Mus musculus Klhl26 (Kelch-like protein 26)

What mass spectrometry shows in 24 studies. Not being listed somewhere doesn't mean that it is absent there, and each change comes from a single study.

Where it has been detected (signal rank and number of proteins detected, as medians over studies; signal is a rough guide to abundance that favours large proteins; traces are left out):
- intestine; rank 1900 of 8000 (1 study)
- spinal cord stem cell cultures; rank 2600 of 7700 (1 study)
- Hepa 1-6 cells; rank 3200 of 7800 (1 study)
- podocytes; rank 3200 of 7400 (1 study)
- hippocampus; rank 3400 of 6100 (4 studies, 2300 to 5800)
- hepatoma cells; rank 4600 of 8600 (1 study)
- striatum; rank 5000 of 8800 (1 study)
- fibroblasts; rank 4900 of 7900 (1 study)
- lung; rank 5200 of 9100 (2 studies, 4000 to 6500)
- embryonic fibroblasts; rank 5100 of 8200 (5 studies, 4200 to 6300)
- glomeruli; rank 6600 of 9700 (1 study)

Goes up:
- kidney of C57BL/6J mice; 4 weeks vs 1 week of age: 3.2-fold (n=10)
- liver of C57BL/6J mice; 4 weeks vs 1 week of age: 1.6-fold (n=10)
- quiescent primary lung fibroblasts from mice, grown to confluence in culture; 450 mOsm/l medium vs 350 mOsm/l control, both at 37 °C: 1.4-fold (n=2)
- mouse MH22a hepatoma cells; tirapazamine-resistant subline (kept in 5 µM tirapazamine) vs parental line: 1.3-fold (n=3)

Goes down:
- brain of C57BL/6J mice; 4 weeks vs 1 week of age: 2.5-fold (n=9)
- CD8+ T cells from wild-type mice; CD3/CD28 stimulation for 48 h vs not stimulated, Foxk1 knockout: 1.8-fold (n=4)

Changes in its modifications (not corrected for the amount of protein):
- S13 phosphorylation (Q8BGY4): mouse Ba/F3 pro-B cells expressing JAK2; JAK2 V617F vs wild-type JAK2, both untreated: 1.9-fold higher (n=4)
- S13 phosphorylation (Q8BGY4): ULK1/ULK2 double knockout mouse embryonic fibroblasts; HBSS starvation (1 h) vs fed DMEM, in ULK1-re-expressing cells: 1.5-fold higher (n=5)
- S13 phosphorylation (Q8BGY4): mouse embryonic stem cells grown in SILAC medium; etoposide (0.5 µM, 4 h) vs untreated: 1.6-fold higher (n=2)
- S430 phosphorylation (Q8BGY4): ULK1/ULK2 double knockout mouse embryonic fibroblasts; HBSS starvation (1 h) vs fed DMEM, in ULK1-re-expressing cells: 1.7-fold higher (n=5)